Title: Arabidopsis thaliana Protein SHORT ROOT IN SALT MEDIUM 1 (RSA1) [F4IS91]

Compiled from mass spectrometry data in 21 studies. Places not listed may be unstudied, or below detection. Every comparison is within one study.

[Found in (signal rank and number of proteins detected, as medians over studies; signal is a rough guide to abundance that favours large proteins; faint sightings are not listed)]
- embryo	#870 of 1900 (1 study)
- seedling	#2700 of 5800 (5 studies, 600 to 4300)
- leaf	#2300 of 3700 (2 studies, 1900 to 2800)
- cell suspension culture	#2700 of 4800 (1 study)
- root	#3100 of 4800 (1 study)
- cultured cells	#3500 of 5100 (2 studies, 2400 to 4500)
- whole plant	#5700 of 10000 (1 study)
- seed	#5000 of 7800 (1 study)

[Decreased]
- seeds of Arabidopsis thaliana accession Cvi-0 vs seeds of Arabidopsis thaliana accession Col-0; Cvi-0 vs Col-0, imbibed seeds, monosomal fraction: 2.7-fold (n=3)
- Arabidopsis thaliana Col-0 plants; nitrogen starvation vs control with nitrogen: 2.1-fold (n=4)
- Arabidopsis thaliana plants; nitrogen starvation vs control with nitrogen, in atg5 knockout: quantified only in atg5 control (n=4)

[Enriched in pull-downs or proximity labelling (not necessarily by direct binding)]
- streptavidin pull-downs from 5-day-old Arabidopsis thaliana seedlings; nuclear TurboID-YFP-NLS vs wild type, both with 50 µM biotin for 3 h: 5-fold (n=3)
- streptavidin pull-downs from 10-day-old Arabidopsis thaliana seedlings; ACINUS-TurboID vs TurboID-YFP control: 26-fold (n=3)
- streptavidin pull-downs from 10-day-old Arabidopsis thaliana seedlings; ACINUSΔRSB-TurboID vs TurboID-YFP control: 4.1-fold (n=3)
- streptavidin pull-downs from 10-day-old Arabidopsis thaliana seedlings; PININ-TurboID vs TurboID-YFP control: 16-fold (n=3)
- streptavidin pull-downs from 10-day-old Arabidopsis thaliana seedlings; SR45-TurboID vs TurboID-YFP control: 10-fold (n=3)
- anti-GFP pull-downs from nucleus-enriched extracts of 10-day-old Arabidopsis thaliana seedlings; ACINUS-VENUS-TurboID pull-down vs YFP-TurboID control pull-down: quantified only in ACINUS bait (n=3)
- streptavidin pull-downs from biotin-treated Arabidopsis thaliana seedlings expressing TurboID fusions; RSB-TurboID pull-down vs YFP-TurboID control: 6.1-fold (n=3)
- GFP-trap pull-downs from nuclei of Arabidopsis thaliana shoot tissue; CHR4 pull-down vs YFP alone: 3.5-fold (n=3)

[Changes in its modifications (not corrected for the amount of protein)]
- S132 phosphorylation (F4IS91): Arabidopsis thaliana suspension cell cultures; phosphite vs phosphate-starved: 2.7-fold lower (n=3)